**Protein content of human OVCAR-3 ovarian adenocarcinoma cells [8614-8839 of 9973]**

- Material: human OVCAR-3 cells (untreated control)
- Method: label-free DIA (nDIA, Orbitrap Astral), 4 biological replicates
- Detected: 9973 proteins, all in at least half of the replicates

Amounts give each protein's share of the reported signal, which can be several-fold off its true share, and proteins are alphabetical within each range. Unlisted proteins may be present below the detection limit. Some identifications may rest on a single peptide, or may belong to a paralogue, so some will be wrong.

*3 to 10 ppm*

| gene | protein name |
| --- | --- |
| AARD | Alanine- and arginine-rich domain-containing protein |
| ABHD4 | (Lyso)-N-acylphosphatidylethanolamine lipase |
| ABITRAM | Protein Abitram |
| ACVR1B | Activin receptor type-1B |
| ADAP1 | Arf-GAP with dual PH domain-containing protein 1 |
| ADGRA3 | Adhesion G protein-coupled receptor A3 |
| ADGRL1 | Adhesion G protein-coupled receptor L1 |
| AGFG2 | Arf-GAP domain and FG repeat-containing protein 2 |
| AGO4 | Protein argonaute-4 |
| AKNA | Microtubule organization protein AKNA |
| AKR1C2 | Aldo-keto reductase family 1 member C2 |
| ANKRD16 | Ankyrin repeat domain-containing protein 16 |
| ANKRD45 | Ankyrin repeat domain-containing protein 45 |
| ANKRD46 | Ankyrin repeat domain-containing protein 46 |
| ANTKMT | Adenine nucleotide translocase lysine N-methyltransferase |
| ARHGAP11A | Rho GTPase-activating protein 11A |
| ASNSD1 | Asparagine synthetase domain-containing protein 1 |
| AZI2 | 5-azacytidine-induced protein 2 |
| B4GALNT1 | Beta-1,4 N-acetylgalactosaminyltransferase 1 |
| BBOX1 | Gamma-butyrobetaine dioxygenase |
| BICDL2 | BICD family-like cargo adapter 2 |
| C1orf159 | Uncharacterized protein C1orf159 |
| CADPS | Calcium-dependent secretion activator 1 |
| CAMK1 | Calcium/calmodulin-dependent protein kinase type 1 |
| CARD6 | Caspase recruitment domain-containing protein 6 |
| CCNQ | Cyclin-Q |
| CD14 | Monocyte differentiation antigen CD14 |
| CEP104 | Centrosomal protein of 104 kDa |
| CEP120 | Centrosomal protein of 120 kDa |
| CGREF1 | Cell growth regulator with EF hand domain protein 1 |
| CHODL | Chondrolectin |
| CILK1 | Serine/threonine-protein kinase ICK |
| CNEP1R1 | Nuclear envelope phosphatase-regulatory subunit 1 |
| COL9A2 | Collagen alpha-2(IX) chain |
| CTC1 | CST complex subunit CTC1 |
| CYB5D2 | Neuferricin |
| DIP2C | Disco-interacting protein 2 homolog C |
| DISC1 | Disrupted in schizophrenia 1 protein |
| DLX3 | Homeobox protein DLX-3 |
| DLX6 | Homeobox protein DLX-6 |
| DNAJC6 | Auxilin |
| DOP1A | Protein DOP1A |
| DPF1 | Zinc finger protein neuro-d4 |
| EFEMP1 | EGF-containing fibulin-like extracellular matrix protein 1 |
| ENC1 | Ectoderm-neural cortex protein 1 |
| ENDOV | Endonuclease V |
| ENTPD4 | Ectonucleoside triphosphate diphosphohydrolase 4 |
| ERICH1 | Glutamate-rich protein 1 |
| ERO1B | ERO1-like protein beta |
| FAM161B | Protein FAM161B |
| FAM204A | Protein FAM204A |
| FAM53C | Protein FAM53C |
| FBH1 | F-box DNA helicase 1 |
| FBXL17 | F-box/LRR-repeat protein 17 |
| FBXO46 | F-box only protein 46 |
| FIGN | Fidgetin |
| GAS2L3 | GAS2-like protein 3 |
| GDPD3 | Lysophospholipase D GDPD3 |
| GGNBP2 | Gametogenetin-binding protein 2 |
| GLCE | D-glucuronyl C5-epimerase |
| GYG2 | Glycogenin-2 |
| H2AX | Histone H2AX |
| HCK | Tyrosine-protein kinase HCK |
| HOXA3 | Homeobox protein Hox-A3 |
| HROB | Homologous recombination OB-fold protein |
| IKZF5 | Zinc finger protein Pegasus |
| INAFM2 | Putative transmembrane protein INAFM2 |
| INHBB | Inhibin beta B chain |
| JOSD1 | Josephin-1 |
| KBTBD6 | Kelch repeat and BTB domain-containing protein 6 |
| KLHL18 | Kelch-like protein 18 |
| KLHL21 | Kelch-like protein 21 |
| KREMEN2 | Kremen protein 2 |
| KRT16 | Keratin, type I cytoskeletal 16 |
| LACC1 | Purine nucleoside phosphorylase LACC1 |
| LRP5 | Low-density lipoprotein receptor-related protein 5 |
| LTBP3 | Latent-transforming growth factor beta-binding protein 3 |
| LYST | Lysosomal-trafficking regulator |
| MAML2 | Mastermind-like protein 2 |
| MBLAC1 | Metallo-beta-lactamase domain-containing protein 1 |
| MFSD14B | Hippocampus abundant transcript-like protein 1 |
| MFSD8 | Major facilitator superfamily domain-containing protein 8 |
| MID1IP1 | Mid1-interacting protein 1 |
| MIGA2 | Mitoguardin 2 |
| MLLT3 | Protein AF-9 |
| MORN2 | MORN repeat-containing protein 2 |
| MT-CYB | Cytochrome b |
| MTMR8 | Phosphatidylinositol-3,5-bisphosphate 3-phosphatase MTMR8 |
| NEK2 | Serine/threonine-protein kinase Nek2 |
| NLGN4Y | Neuroligin-4, Y-linked |
| NMNAT3 | Nicotinamide/nicotinic acid mononucleotide adenylyltransferase 3 |
| NTAQ1 | Protein N-terminal glutamine amidohydrolase |
| OBSCN | Obscurin |
| OSMR | Oncostatin-M-specific receptor subunit beta |
| PABIR2 | PABIR family member 2 |
| PAGR1 | PAXIP1-associated glutamate-rich protein 1 |
| PCGF5 | Polycomb group RING finger protein 5 |
| PCSK5 | Proprotein convertase subtilisin/kexin type 5 |
| PDE8A | High affinity cAMP-specific and IBMX-insensitive 3',5'-cyclic phosphodiesterase 8A |
| PET117 | Protein PET117 homolog, mitochondrial |
| PIGH | Phosphatidylinositol N-acetylglucosaminyltransferase subunit H |
| PIGR | Polymeric immunoglobulin receptor |
| PKN3 | Serine/threonine-protein kinase N3 |
| PLCL2 | Inactive phospholipase C-like protein 2 |
| PLEKHB2 | Pleckstrin homology domain-containing family B member 2 |
| PRICKLE1 | Prickle-like protein 1 |
| PRR5L | Proline-rich protein 5-like |
| PSD4 | PH and SEC7 domain-containing protein 4 |
| PTX3 | Pentraxin-related protein PTX3 |
| R3HDM2 | R3H domain-containing protein 2 |
| RAD51B | DNA repair protein RAD51 homolog 2 |
| RASA4B | Ras GTPase-activating protein 4B |
| RETREG1 | Reticulophagy regulator 1 |
| RHOD | Rho-related GTP-binding protein RhoD |
| RIMS1 | Regulating synaptic membrane exocytosis protein 1 |
| RLIM | E3 ubiquitin-protein ligase RLIM |
| RNF130 | E3 ubiquitin-protein ligase RNF130 |
| RNF138 | E3 ubiquitin-protein ligase RNF138 |
| RTTN | Rotatin |
| RYK | Tyrosine-protein kinase RYK |
| SARM1 | NAD(+) hydrolase SARM1 |
| SEMA4D | Semaphorin-4D |
| SEMA5A | Semaphorin-5A |
| SLC35E2B | Solute carrier family 35 member E2B |
| SLC38A9 | Neutral amino acid transporter 9 |
| SLC46A1 | Proton-coupled folate transporter |
| SLC4A11 | Solute carrier family 4 member 11 |
| SMIM10L1 | Small integral membrane protein 10-like protein 1 |
| SMIM13 | Small integral membrane protein 13 |
| SMPD2 | Sphingomyelin phosphodiesterase 2 |
| SNAPC1 | snRNA-activating protein complex subunit 1 |
| SNRNP48 | U11/U12 small nuclear ribonucleoprotein 48 kDa protein |
| SNX21 | Sorting nexin-21 |
| SORBS1 | Sorbin and SH3 domain-containing protein 1 |
| SPATA2 | Spermatogenesis-associated protein 2 |
| SRR | Serine racemase |
| SUPT3H | Transcription initiation protein SPT3 homolog |
| SYBU | Syntabulin |
| TAB3 | TGF-beta-activated kinase 1 and MAP3K7-binding protein 3 |
| TAFAZZIN | Tafazzin |
| TBC1D31 | TBC1 domain family member 31 |
| TCEA3 | Transcription elongation factor A protein 3 |
| TEAD4 | Transcriptional enhancer factor TEF-3 |
| TESK2 | Dual specificity testis-specific protein kinase 2 |
| TM2D1 | TM2 domain-containing protein 1 |
| TMCO6 | Transmembrane and coiled-coil domain-containing protein 6 |
| TMEM17 | Transmembrane protein 17 |
| TMEM184A | Transmembrane protein 184A |
| TMEM53 | Transmembrane protein 53 |
| TMEM62 | Transmembrane protein 62 |
| TMTC2 | Protein O-mannosyl-transferase TMTC2 |
| TNFRSF10D | Tumor necrosis factor receptor superfamily member 10D |
| TRAIP | E3 ubiquitin-protein ligase TRAIP |
| TRAPPC14 | Trafficking protein particle complex subunit 14 |
| TRIM34 | E3 ubiquitin-protein ligase TRIM34 |
| TSC22D3 | TSC22 domain family protein 3 |
| UBN1 | Ubinuclein-1 |
| USP35 | Ubiquitin carboxyl-terminal hydrolase 35 |
| VKORC1 | Vitamin K epoxide reductase complex subunit 1 |
| WWC3 | Protein WWC3 |
| YY1AP1 | YY1-associated protein 1 |
| ZBTB41 | Zinc finger and BTB domain-containing protein 41 |
| ZBTB48 | Zinc finger and BTB domain-containing protein 48 |
| ZDHHC7 | Palmitoyltransferase ZDHHC7 |
| ZFP37 | Zinc finger protein 37 homolog |
| ZKSCAN4 | Zinc finger protein with KRAB and SCAN domains 4 |
| ZNF131 | Zinc finger protein 131 |
| ZNF263 | Zinc finger protein 263 |
| ZNF48 | Zinc finger protein 48 |
| ZNF503 | Zinc finger protein 503 |
| ZNF611 | Zinc finger protein 611 |
| ZNF623 | Zinc finger protein 623 |
| ZNF654 | Zinc finger protein 654 |
| ZNF777 | Zinc finger protein 777 |
| ZSCAN26 | Zinc finger and SCAN domain-containing protein 26 |
| ZSWIM9 | Uncharacterized protein ZSWIM9 |
| ZYG11A | Protein zyg-11 homolog A |

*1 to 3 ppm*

| gene | protein |
| --- | --- |
| ADAT2 | tRNA-specific adenosine deaminase 2 |
| ALPK1 | Alpha-protein kinase 1 |
| B3GNTL1 | Queuosine-tRNA galactosyltransferase |
| BBS9 | Protein PTHB1 |
| CEP295 | Centrosomal protein of 295 kDa |
| CEP72 | Centrosomal protein of 72 kDa |
| CFAP97 | Cilia- and flagella-associated protein 97 |
| CILP | Cartilage intermediate layer protein 1 |
| CNTROB | Centrobin |
| COL5A2 | Collagen alpha-2(V) chain |
| DAPK1 | Death-associated protein kinase 1 |
| DHRS9 | Dehydrogenase/reductase SDR family member 9 |
| DIXDC1 | Dixin |
| EEIG1 | Early estrogen-induced gene 1 protein |
| EVI5 | Ecotropic viral integration site 5 protein homolog |
| FAM76A | Protein FAM76A |
| FANCF | Fanconi anemia group F protein |
| FILIP1 | Filamin-A-interacting protein 1 |
| GLI3 | Transcriptional activator GLI3 |
| GMCL1 | Germ cell-less protein-like 1 |
| GRK5 | G protein-coupled receptor kinase 5 |
| HES1 | Transcription factor HES-1 |
| IP6K2 | Inositol hexakisphosphate kinase 2 |
| KLHL36 | Kelch-like protein 36 |
| LRIG3 | Leucine-rich repeats and immunoglobulin-like domains protein 3 |
| MCF2L | Guanine nucleotide exchange factor DBS |
| MRPL52 | Large ribosomal subunit protein mL52 |
| OXTR | Oxytocin receptor |
| PDP2 | [Pyruvate dehydrogenase [acetyl-transferring]]-phosphatase 2, mitochondrial |
| PJA1 | E3 ubiquitin-protein ligase Praja-1 |
| POTEI | POTE ankyrin domain family member I |
| PRRX2 | Paired mesoderm homeobox protein 2 |
| RAB3A | Ras-related protein Rab-3A |
| RNF141 | RING finger protein 141 |
| RTEL1 | Regulator of telomere elongation helicase 1 |
| SENP5 | Sentrin-specific protease 5 |
| SGSM3 | Small G protein signaling modulator 3 |
| SLC25A28 | Mitoferrin-2 |
| SLC29A3 | Equilibrative nucleoside transporter 3 |
| SP2 | Transcription factor Sp2 |
| SPRED2 | Sprouty-related, EVH1 domain-containing protein 2 |
| SRRD | SRR1-like protein |
| SUGCT | Succinyl-CoA:glutarate CoA-transferase |
| TAPBPL | Tapasin-related protein |
| TRO | Trophinin |
| TSTD2 | Thiosulfate sulfurtransferase/rhodanese-like domain-containing protein 2 |
| UBL3 | Ubiquitin-like protein 3 |
| UBOX5 | RING finger protein 37 |
| USP31 | Ubiquitin carboxyl-terminal hydrolase 31 |